SCO1048 – Secreted protein in Streptomyces coelicolor

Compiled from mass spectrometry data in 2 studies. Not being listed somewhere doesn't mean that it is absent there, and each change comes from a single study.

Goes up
65 h vs 33 h after inoculation (after vs before phosphate depletion) [mycelium of Streptomyces coelicolor M1152 from batch fermentations]: quantified only in M1152 65 h (n=3)

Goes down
strain 2H1A vs wild type [Streptomyces coelicolor colonies grown on SFM agar]: 1.6× (n=3)
strain 2H1I vs wild type [Streptomyces coelicolor colonies grown on SFM agar]: 3.2× (n=3)
strain 8H1B vs wild type [Streptomyces coelicolor colonies grown on SFM agar]: 1.9× (n=3)
strain 9H1A vs wild type [Streptomyces coelicolor colonies grown on SFM agar]: 3.6× (n=3)
strain 9H1B vs wild type [Streptomyces coelicolor colonies grown on SFM agar]: 1.8× (n=3)